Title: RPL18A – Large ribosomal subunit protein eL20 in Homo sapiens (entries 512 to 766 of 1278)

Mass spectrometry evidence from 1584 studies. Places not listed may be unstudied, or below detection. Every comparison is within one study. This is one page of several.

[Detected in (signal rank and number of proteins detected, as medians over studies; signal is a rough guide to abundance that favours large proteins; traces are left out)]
- colorectal cancer organoids — rank 690 of 6200 (3 studies, 610 to 1800)
- cancer-associated fibroblasts — rank 720 of 6700 (2 studies, 510 to 930)
- SK-OV-3 cells — rank 550 of 3900 (5 studies, 260 to 1300)
- CD8+ T cell clones — rank 470 of 2800 (1 study)
- lung adenocarcinoma cells — rank 660 of 5600 (3 studies, 240 to 1300)
- skeletal muscle myotubes — rank 520 of 3400 (2 studies, 210 to 830)
- astrocytes (Homo sapiens with Severe acute respiratory syndrome coronavirus 2) — rank 670 of 5600 (1 study)
- ACH-3P cells — rank 460 of 2600 (1 study)
- monocyte-derived macrophages — rank 590 of 4300 (9 studies, middle half 520 to 870)
- lentoid bodies — rank 840 of 8700 (1 study)
- conventional CD4+ T cells — rank 490 of 3000 (1 study)
- bone marrow leukemic blasts — rank 420 of 2200 (1 study)
- small airway — rank 460 of 2600 (1 study)
- HPAF-II cells — rank 560 of 3800 (2 studies, 220 to 900)
- COR-L24 cells — rank 840 of 8500 (1 study)
- epidermis — rank 350 of 1400 (4 studies, 270 to 530)
- thoracic aorta — rank 750 of 6800 (1 study)
- CA1 region of hippocampus — rank 670 of 5300 (1 study)
- CFPAC-1 cells — rank 430 of 2200 (2 studies, 330 to 530)
- PNT1A cells — rank 670 of 5300 (1 study)
- HPDE cells — rank 470 of 2500 (1 study)
- MO3.13 cells — rank 400 of 1800 (4 studies, 240 to 740)
- iPSC-derived skeletal muscle cells — rank 320 of 1200 (1 study)
- MEL202 R625G-DEG cells — rank 830 of 7900 (1 study)
- iPSC-derived microglia — rank 640 of 4800 (4 studies, 220 to 1100)
- menstrual blood-derived mesenchymal stem cells — rank 330 of 1300 (1 study)
- granulosa cells — rank 590 of 4000 (4 studies, 360 to 1000)
- SUM159PT cells — rank 700 of 5600 (6 studies, 150 to 1200)
- head and neck squamous cell carcinoma tumor — rank 900 of 9200 (1 study)
- LOUCY cells — rank 570 of 3600 (1 study)
- NLF cells — rank 560 of 3600 (1 study)
- thymus — rank 530 of 3100 (1 study)
- NCI-H292 cells — rank 430 of 2000 (1 study)
- H1688 cells — rank 450 of 2200 (1 study)
- bone marrow stromal cells — rank 510 of 2800 (2 studies, 450 to 570)
- chorionic villi — rank 380 of 1500 (1 study)
- adrenal gland — rank 770 of 6300 (3 studies, 510 to 2300)
- H4 cells — rank 690 of 5100 (1 study)
- MDA-MB-468 cells — rank 730 of 5600 (5 studies, 450 to 1000)
- HK-2 cells (Homo sapiens with Severe acute respiratory syndrome coronavirus 2) — rank 640 of 4300 (1 study)
- regulatory T cells — rank 540 of 3100 (1 study)
- HepaRG cells — rank 460 of 2200 (3 studies, 340 to 490)
- SiHa cells — rank 380 of 1400 (1 study)
- urinary bladder — rank 550 of 3100 (2 studies, 380 to 720)
- astrocytes (Homo sapiens with Human immunodeficiency virus 1 with Severe acute respiratory syndrome coronavirus 2) — rank 750 of 5600 (1 study)
- perirhinal cortex — rank 710 of 4900 (1 study)
- bone marrow stromal stem cells — rank 610 of 3700 (1 study)
- thyroid — rank 440 of 1900 (3 studies, 220 to 1000)
- midbrain organoids — rank 800 of 6300 (1 study)
- induced neurons — rank 780 of 5900 (5 studies, 300 to 1000)
- tonsil — rank 610 of 3600 (2 studies, 320 to 910)
- testicular peritubular cells — rank 520 of 2600 (2 studies, 300 to 740)
- terminal ileum — rank 400 of 1500 (1 study)
- 1411H cells — rank 470 of 2100 (1 study)
- gastric tumor tissue — rank 400 of 1500 (1 study)
- patient-derived glioblastoma cells — rank 660 of 4100 (1 study)
- synovial membrane — rank 860 of 7000 (1 study)
- coronary artery endothelial cells — rank 650 of 3900 (4 studies, 280 to 3300)
- HCC38 cells — rank 320 of 960 (1 study)
- skull — rank 680 of 4200 (2 studies, 440 to 920)
- maternal-fetal contact region — rank 360 of 1200 (1 study)
- epidermal keratinocytes — rank 570 of 2900 (3 studies, 470 to 700)
- tumor — rank 820 of 6200 (1 study)
- colorectal tumor — rank 660 of 4000 (5 studies, 270 to 1400)
- monocyte-derived mature dendritic cells (Homo sapiens with Human alphaherpesvirus 2) — rank 650 of 3900 (1 study)
- HGEK-16 gingival keratinocytes (Homo sapiens with Aggregatibacter aphrophilus with Aggregatibacter actinomycetemcomitans) — rank 600 of 3300 (1 study)
- Huh-7 Lunet cells — rank 550 of 2700 (1 study)
- TEX cells — rank 870 of 6800 (1 study)
- pluripotent stem cell-derived neurons — rank 680 of 4100 (1 study)
- mature scar — rank 400 of 1400 (1 study)
- MRC-5 cells — rank 630 of 3500 (3 studies, 280 to 780)
- colon — rank 630 of 3500 (10 studies, middle half 340 to 820)
- sonicate fluid — rank 560 of 2700 (1 study)
- HGEK-16 gingival keratinocytes — rank 590 of 3100 (1 study)
- ERα-CALUX cells — rank 740 of 4700 (1 study)
- monocyte-derived mature dendritic cells (Homo sapiens with Human alphaherpesvirus 1) — rank 670 of 3900 (1 study)
- WI-38 cells — rank 540 of 2500 (1 study)
- pancreatic duct-like organoids — rank 770 of 5200 (2 studies, 650 to 900)
- lung alveoli — rank 440 of 1700 (1 study)
- skin — rank 610 of 3200 (12 studies, middle half 470 to 870)
- MKN cells — rank 510 of 2200 (1 study)
- Tig120 fibroblasts — rank 640 of 3500 (1 study)
- iPSC-derived neural cells — rank 990 of 8300 (1 study)
- TT cells — rank 980 of 8100 (1 study)
- EBC-1 cells — rank 920 of 7100 (1 study)
- iPSC-derived cardiomyocytes — rank 840 of 6000 (7 studies, 480 to 2400)
- Purkinje cells — rank 640 of 3400 (1 study)
- craniopharyngioma — rank 660 of 3600 (1 study)
- KYSE-270 cells — rank 990 of 8300 (1 study)
- GSC456 glioblastoma stem cells — rank 920 of 7000 (1 study)
- NALM-6 cells — rank 990 of 8100 (1 study)
- esophagus — rank 580 of 2800 (6 studies, 240 to 1700)
- KM12SM cells — rank 900 of 6700 (1 study)
- T-ALL cells — rank 760 of 4800 (2 studies, 250 to 1300)
- NCI-H1568 cells — rank 940 of 7200 (1 study)
- breast cell lines — rank 540 of 2300 (1 study)
- dentate gyrus — rank 780 of 4900 (1 study)
- spleen — rank 640 of 3200 (1 study)
- mature monocyte-derived dendritic cells (Homo sapiens with human herpesvirus 2) — rank 700 of 3800 (1 study)
- RMG-1 cells — rank 570 of 2500 (1 study)
- UMRC-2 cells — rank 550 of 2400 (1 study)
- liver — rank 770 of 4700 (20 studies, middle half 690 to 990)
- monocyte-derived mature dendritic cells — rank 700 of 3900 (1 study)
- bone marrow mesenchymal stromal cells — rank 790 of 4800 (2 studies, 580 to 990)
- H1975 cells — rank 620 of 3000 (1 study)
- trophoblast stem cells — rank 820 of 5200 (2 studies, 260 to 1400)
- SW1463 cells — rank 1100 of 8600 (1 study)
- stem cell-derived islets — rank 780 of 4700 (1 study)
- breast tumor — rank 690 of 3700 (8 studies, middle half 520 to 920)
- BPH1 cells — rank 450 of 1600 (1 study)
- MFM223 and MDA-MB-231 cells — rank 950 of 6900 (1 study)
- glioblastoma — rank 670 of 3400 (8 studies, middle half 560 to 730)
- internal thoracic artery endothelial cells — rank 640 of 3000 (1 study)
- uterosacral ligament — rank 340 of 870 (1 study)
- ovarian clear cell carcinoma cells — rank 910 of 6100 (1 study)
- aortic smooth muscle cells — rank 840 of 5300 (1 study)
- NB1 cells — rank 1100 of 8300 (2 studies, 530 to 1600)
- olfactory mucosa — rank 680 of 3300 (1 study)
- SK-N-SH cells (Homo sapiens with Severe acute respiratory syndrome coronavirus 2) — rank 800 of 4600 (1 study)
- melanoma tumor — rank 620 of 2700 (1 study)
- SU-DIPGXIII cells — rank 610 of 2600 (1 study)
- A549-hACE2 cells — rank 980 of 6700 (1 study)
- iPSC-derived neural stem cells — rank 460 of 1500 (1 study)
- pancreatic tumor epithelium — rank 680 of 3200 (1 study)
- WaGa cells (Homo sapiens with Merkel cell polyomavirus) — rank 780 of 4200 (1 study)
- A549-hACE2 cells (Homo sapiens with Severe acute respiratory syndrome coronavirus 2) — rank 990 of 6700 (1 study)
- BJ fibroblasts — rank 610 of 2500 (1 study)
- iPSC-derived podocytes — rank 710 of 3400 (1 study)
- skin-derived mast cells — rank 780 of 4100 (1 study)
- VL-17A cells — rank 970 of 6100 (1 study)
- SNU-387 cells — rank 990 of 6300 (2 studies, 540 to 1400)
- decidua — rank 540 of 1900 (1 study)
- HFE cells — rank 510 of 1700 (1 study)
- vertebra — rank 950 of 5700 (1 study)
- A1847 cells — rank 830 of 4400 (1 study)
- embryoid bodies — rank 1100 of 7200 (1 study)
- stem cell-derived cerebral organoids — rank 940 of 5600 (1 study)
- NUGC cells — rank 600 of 2200 (1 study)
- iPSC-derived neural stem cells (Homo sapiens with Dengue virus) — rank 490 of 1500 (1 study)
- RPTEC/TERT1 cells — rank 730 of 3300 (2 studies, 300 to 1200)
- lung — rank 720 of 3200 (10 studies, middle half 570 to 1300)
- BT-549 cells — rank 980 of 5900 (4 studies, 260 to 1300)
- visceral adipose tissue — rank 620 of 2400 (2 studies, 560 to 690)
- HGEK-16 gingival keratinocytes (Homo sapiens with Aggregatibacter aphrophilus) — rank 740 of 3300 (1 study)
- myospheres — rank 640 of 2500 (1 study)
- iPSC-derived retinal pigment epithelium — rank 1100 of 7600 (1 study)
- cultured breast cell line — rank 1100 of 6900 (1 study)
- IMR-32 cells — rank 730 of 3200 (1 study)
- Caki-1 cells — rank 610 of 2200 (3 studies, 270 to 740)
- epithelial cells — rank 700 of 2900 (1 study)
- bile duct — rank 690 of 2800 (2 studies, 540 to 850)
- HepAD38 cells — rank 870 of 4400 (1 study)
- T47D cells — rank 860 of 4300 (8 studies, middle half 520 to 1200)
- SGBS preadipocytes — rank 680 of 2600 (1 study)
- MCF7 and T47D cells — rank 1100 of 7400 (1 study)
- meninges — rank 740 of 3100 (1 study)
- osteosarcoma cells — rank 1100 of 7100 (1 study)
- substantia nigra — rank 930 of 4800 (3 studies, 560 to 1900)
- MDA-MB-231-LM2 cells — rank 1000 of 5600 (1 study)
- MCF7-TR cells — rank 480 of 1300 (1 study)
- cortical neurons — rank 630 of 2200 (1 study)
- HGEK-16 gingival keratinocytes (Homo sapiens with Aggregatibacter actinomycetemcomitans) — rank 780 of 3300 (1 study)
- giant cell tumor of bone cells — rank 1100 of 7000 (1 study)
- pancreatic cancer cell lines — rank 800 of 3500 (1 study)
- organotypic epidermis — rank 1100 of 6700 (1 study)
- entorhinal cortex — rank 940 of 4800 (1 study)
- mature monocyte-derived dendritic cells (Homo sapiens with human herpesvirus 1) — rank 840 of 3800 (1 study)
- right atrium — rank 1000 of 5200 (2 studies, 760 to 1200)
- HEK293T cells (Homo sapiens with Human immunodeficiency virus 1) — rank 410 of 890 (1 study)
- ReN-derived astrocytes — rank 660 of 2300 (1 study)
- subcutaneous adipose tissue — rank 870 of 3900 (3 studies, 730 to 1000)
- primary hepatocytes — rank 980 of 4900 (3 studies, 550 to 1100)
- uterine fluid — rank 690 of 2400 (1 study)
- mature monocyte-derived dendritic cells — rank 860 of 3800 (1 study)
- B-ALL cells — rank 600 of 1800 (1 study)
- cerebral cortex — rank 1000 of 5500 (5 studies, 620 to 2400)
- gastric tumor stroma — rank 550 of 1500 (1 study)
- paraganglioma — rank 830 of 3500 (1 study)
- HFFF-TERT fibroblasts (Homo sapiens with human cytomegalovirus) — rank 1100 of 5800 (1 study)
- UPMD2 cells — rank 800 of 3200 (1 study)
- gingival epithelial cells — rank 480 of 1100 (1 study)
- heart — rank 930 of 4200 (3 studies, 720 to 1100)
- endometrial stromal cells — rank 510 of 1300 (1 study)
- KM12L4a cells — rank 1100 of 5600 (1 study)
- BT-474 cells — rank 1100 of 5800 (4 studies, 560 to 1600)
- sperm — rank 830 of 3300 (8 studies, middle half 690 to 1000)
- VM-Cub-1 cells — rank 710 of 2400 (1 study)
- cortical organoids — rank 1000 of 4900 (4 studies, 480 to 1500)
- high-grade glioma — rank 850 of 3500 (2 studies, 500 to 1200)
- breast — rank 740 of 2600 (5 studies, 380 to 1400)
- urothelial tumoroids — rank 900 of 3800 (1 study)
- circulating osteoprogenitor cells — rank 790 of 2900 (1 study)
- neural stem cell spheroids — rank 760 of 2600 (1 study)
- Patu-T cells — rank 780 of 2800 (1 study)
- tumor-associated macrophages — rank 1000 of 4700 (2 studies, 620 to 1400)
- cervical squamous cell carcinoma cells — rank 1200 of 6300 (1 study)
- white matter — rank 900 of 3600 (3 studies, 420 to 2200)
- peripheral blood leukocytes — rank 950 of 4100 (1 study)
- myocardium — rank 800 of 2800 (1 study)
- SK-BR-3 cells — rank 1100 of 5600 (3 studies, 300 to 1200)
- duodenum — rank 580 of 1500 (1 study)
- skeletal muscle fibers — rank 700 of 2200 (5 studies, 610 to 1700)
- brown adipocytes — rank 840 of 3100 (1 study)
- urothelial tumor cells — rank 930 of 3700 (1 study)
- pancreatic stroma — rank 690 of 2000 (1 study)
- heart left ventricle — rank 1100 of 5500 (3 studies, 970 to 2800)
- proximal tubular epithelial cells — rank 1200 of 6400 (1 study)
- olfactory neuroepithelial cells — rank 830 of 2900 (1 study)
- semen — rank 650 of 1800 (1 study)
- retina — rank 990 of 4100 (2 studies, 590 to 1400)
- alveolar type 2 epithelial cells — rank 790 of 2600 (1 study)
- skin mast cells — rank 850 of 2900 (1 study)
- colon goblet cells — rank 1300 of 6800 (1 study)
- MDA-MB-436 cells — rank 640 of 1600 (1 study)
- HEK293T cells (Homo sapiens with Human immunodeficiency virus 2) — rank 450 of 820 (1 study)
- lymphoblastoid cells — rank 950 of 3600 (2 studies, 410 to 1500)
- transplanted colon organoids — rank 1100 of 4700 (1 study)
- ileum — rank 950 of 3500 (1 study)
- left ventricle myocardium — rank 850 of 2800 (1 study)
- skin dermal-epidermal junction — rank 490 of 920 (1 study)
- glomeruli — rank 1000 of 3800 (2 studies, 670 to 1300)
- RERF-LC-KJ cells — rank 920 of 3300 (1 study)
- carotid atherosclerotic plaque — rank 1100 of 4400 (1 study)
- pancreatic tumor — rank 1200 of 5100 (4 studies, 510 to 1400)
- nasal mucosa — rank 1000 of 4000 (1 study)
- retinal pigment epithelium — rank 1400 of 7100 (1 study)
- CD8+ T cells — rank 840 of 2600 (3 studies, 170 to 1400)
- monocyte-derived dendritic cells — rank 770 of 2100 (1 study)
- air-liquid interface bronchial epithelial cultures (Homo sapiens with Rhinovirus C) — rank 730 of 1900 (1 study)
- monocytes — rank 920 of 3000 (3 studies, 220 to 1200)
- honeycomb cyst airway — rank 1000 of 3500 (1 study)
- 92-1 cells — rank 920 of 2900 (1 study)
- breast lobules — rank 510 of 900 (1 study)
- thrombus — rank 820 of 2300 (1 study)
- kidney tubulointerstitium — rank 1400 of 6800 (1 study)
- interventricular septum — rank 1300 of 5400 (1 study)
- intervertebral disc (Homo sapiens with Mycobacterium tuberculosis) — rank 640 of 1400 (1 study)
- olfactory bulb — rank 1000 of 3300 (1 study)
- HCT-15 cells — rank 1400 of 5900 (2 studies, 680 to 2100)
- fibroblastic foci — rank 800 of 2000 (2 studies, 350 to 1300)
- left atrium — rank 1300 of 5300 (1 study)
- kidney cortex — rank 1000 of 3100 (3 studies, 240 to 1300)
- brain — rank 1200 of 4700 (5 studies, 800 to 3200)
- prostate tumor xenograft — rank 700 of 1500 (1 study)
- naive pluripotent stem cells — rank 1200 of 4300 (1 study)
- acute myeloid leukemia cells — rank 1200 of 4300 (1 study)
- muscle-tendon tissue — rank 1000 of 3000 (1 study)
- HEK293T cells (Homo sapiens with Severe acute respiratory syndrome coronavirus 2) — rank 1300 of 5200 (1 study)
- prefrontal cortex — rank 1300 of 4900 (2 studies, 780 to 1800)
- WPMY-1 cells — rank 1000 of 3100 (1 study)
- epithelium overlying fibroblastic foci — rank 940 of 2500 (1 study)
- endometrial organoids — rank 620 of 1100 (1 study)
- OSU-CLL cells — rank 550 of 840 (1 study)
- tubulointerstitium — rank 680 of 1300 (1 study)
- ocular surface — rank 760 of 1600 (1 study)